## Bacillus subtilis dhaS (Putative aldehyde dehydrogenase DhaS)

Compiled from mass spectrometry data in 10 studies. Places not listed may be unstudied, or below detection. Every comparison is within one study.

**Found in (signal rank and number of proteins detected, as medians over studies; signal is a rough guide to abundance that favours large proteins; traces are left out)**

- cultured cells — rank 450 of 1700 (6 studies, 52 to 1100)
- spores — rank 510 of 1500 (2 studies, 100 to 910)
- pellicle biofilm — rank 660 of 2500 (1 study)

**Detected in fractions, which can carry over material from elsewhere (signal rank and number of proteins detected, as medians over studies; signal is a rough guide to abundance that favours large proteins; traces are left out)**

- cultured cells, cytosol — rank 190 of 800 (1 study)

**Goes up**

- Bacillus subtilis PY79 wild-type cells | 3% ethanol (60 min) vs untreated | 5.9-fold (n=3)
- Bacillus subtilis PY79 cells with clean deletion of rsbRA-rsbS and all other stressosome components | 3% ethanol (60 min) vs untreated, in stressosome deletion strain | 3.3-fold (n=3)
- Bacillus subtilis PY79 cells with stop codons in rsbRA and rsbS and deletion of other stressosome components | 3% ethanol (60 min) vs untreated, in rsbRA/rsbS stop-codon strain | 6.3-fold (n=3)
- Bacillus subtilis 168 cells grown in LB | transition phase vs late exponential phase, wild type | 10-fold (n=4)
- Bacillus subtilis 168 cells grown in LB | transition phase vs late exponential phase, ymcA deletion | 3.6-fold (n=4)
- Bacillus subtilis 168 cells grown in LB | transition phase vs late exponential phase, (p)ppGpp0 mutant | 2.3-fold (n=4)
- pellicle biofilm of Bacillus subtilis NCIB 3610 | 20 h vs 8 h of biofilm growth | 11-fold (n=3)
- pellicle biofilm of Bacillus subtilis NCIB 3610 | 32 h vs 8 h of biofilm growth | 11-fold (n=3)

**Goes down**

- Bacillus subtilis cultures grown in LB medium at 37 °C | ymcA deletion vs wild type, 60 min after shift to 54 °C | 2.5-fold (n=3)
- Bacillus subtilis 168 cells grown in LB | ymcA deletion vs (p)ppGpp0 parent, late exponential phase | 2.8-fold (n=4)